Title: Eif5a2 (Eukaryotic translation initiation factor 5A-2) in Mus musculus [Q8BGY2]

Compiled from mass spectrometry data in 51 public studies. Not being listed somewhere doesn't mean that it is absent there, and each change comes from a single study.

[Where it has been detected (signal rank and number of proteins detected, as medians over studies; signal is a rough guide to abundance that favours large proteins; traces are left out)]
  Renca cells — rank 66 of 920 (1 study)
  Th17 cells — rank 130 of 3100 (1 study)
  testis — rank 280 of 7200 (3 studies, 120 to 5900)
  granulosa cells — rank 240 of 3200 (1 study)
  Th2 cells — rank 520 of 7100 (1 study)
  posterior presomitic mesoderm — rank 660 of 7400 (1 study)
  anterior presomitic mesoderm — rank 770 of 7500 (1 study)
  somites — rank 1000 of 7500 (1 study)
  colon (Mus musculus with Citrobacter rodentium) — rank 1500 of 4700 (1 study)
  peripheral nerve — rank 1200 of 2900 (1 study)
  hypothalamus — rank 2200 of 6700 (2 studies)
  spinal cord — rank 2100 of 5400 (2 studies, 1900 to 2300)
  striatum — rank 2600 of 7800 (3 studies, 470 to 5500)
  midbrain — rank 2100 of 5100 (1 study)
  sciatic nerve — rank 2000 of 4500 (3 studies, 1300 to 4800)
  spermatocytes — rank 2600 of 7000 (1 study)
  cortical GFP-negative cells — rank 2300 of 4700 (1 study)
  hippocampus — rank 2500 of 5500 (6 studies, 720 to 5300)
  brain — rank 3300 of 6900 (9 studies, middle half 1900 to 3500)
  nucleus pulposus — rank 2600 of 4300 (1 study)
  retina — rank 2700 of 4500 (2 studies, 880 to 4500)
  dorsal root ganglion — rank 3800 of 8800 (2 studies, 3500 to 4200)
  lung — rank 4500 of 9700 (1 study)
  thalamus — rank 4900 of 8800 (1 study)
  embryonic fibroblasts — rank 4600 of 7700 (3 studies, 100 to 4700)
  microglia — rank 4500 of 7000 (1 study)
  cultured microglia — rank 4800 of 7000 (1 study)

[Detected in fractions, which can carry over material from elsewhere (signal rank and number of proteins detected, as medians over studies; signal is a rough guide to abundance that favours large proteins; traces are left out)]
  striatum, synaptosomes — rank 720 of 7800 (1 study)
  brain microvessels, microvascular fragments — rank 1200 of 9100 (1 study)

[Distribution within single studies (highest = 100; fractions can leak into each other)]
  brain 100, liver 37, kidney 20
  dorsal root ganglion 100, dorsal spinal cord 99, sciatic nerve 43

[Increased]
  anti-IgM + IL-4 (40 h) vs naive, in B cells purified from lymph nodes of adult C57BL/6 mice: 2-fold (n=3)
  oxaliplatin (50 uM, 48 h) vs vehicle, in cultured dorsal root ganglion explants of adult wild-type mice: 1.6-fold (n=4)
  14-week-old vs 4-week-old females, in sciatic nerve of C57BL/6J mice: 1.5-fold (n=3)

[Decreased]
  12 weeks high-fat diet vs chow diet, in wild type, in brown adipose tissue of mice: 1.4-fold (n=4)
  zygotene vs leptotene spermatocytes, in sorted male germ cells from mouse testis: 14-fold (n=3)
  early pachytene vs zygotene spermatocytes, in sorted male germ cells from mouse testis: 1.8-fold (n=3)
  hypoxia vs normoxia, wild type, in murine T cells: 3.6-fold (n=4)

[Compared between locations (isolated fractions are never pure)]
  kidney vs brain, in Mus musculus: 5.1-fold lower (n=2)
  liver vs brain, in Mus musculus: 2.7-fold lower (n=2)